Title: Annotated metabolites in the gills of adult male common prawns (Palaemon serratus)

Gills were taken from mature male common prawns caught off Normandy in winter, selected for similar size and moult stage. Each sample was extracted in 75% methanol and profiled by untargeted reversed-phase LC-MS in positive ion mode, to assess organ and sex differences in the metabolome of this ecotoxicology model.

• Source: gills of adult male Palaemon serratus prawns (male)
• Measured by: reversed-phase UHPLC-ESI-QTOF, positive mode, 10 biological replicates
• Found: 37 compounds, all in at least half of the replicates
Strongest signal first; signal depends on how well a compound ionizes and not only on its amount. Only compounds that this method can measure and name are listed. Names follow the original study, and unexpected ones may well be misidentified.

compound	seen in
LPC 20:5	10/10
LPC 22:6	10/10
Guanosine	10/10
LPC 16:1	10/10
LPC 18:1	8/10
Glutathione disulfide	10/10
dGMP	10/10
Glutamyl-leucine	10/10
dAMP	10/10
LPC 22:5	10/10
Leucyl-Valine	10/10
LPC 18:2	10/10
Glycylleucine	10/10
Mannose 1-phosphate	10/10
Phenylalanyl-glutamic acid	10/10
cGMP	10/10
GMP	10/10
Riboflavin	10/10
6-Hydroxymelatonin	10/10
LPE 18:1	10/10
LPE 18:0	10/10
LPC 18:3	10/10
CAR 5:0	10/10
Glu-Phe	10/10
Glycyl-Phenylalanine	10/10
N-Formylhistidine	10/10
LPC 18:4	10/10
Val-Tyr	10/10
Phe-Pro	10/10
Pantothenic acid	10/10
Valyl-tryptophan	8/10
Tyr-Pro	10/10
S-Adenosylhomocysteine	10/10
Kynurenine	10/10
LPC 20:2	10/10
LPC 17:0	10/10
D-Phenylalanine	10/10

The most intense features are lysophosphatidylcholines with 20:5 and 22:6 chains, followed by guanosine. Haemolymph flowing through the gills may contribute to the profile.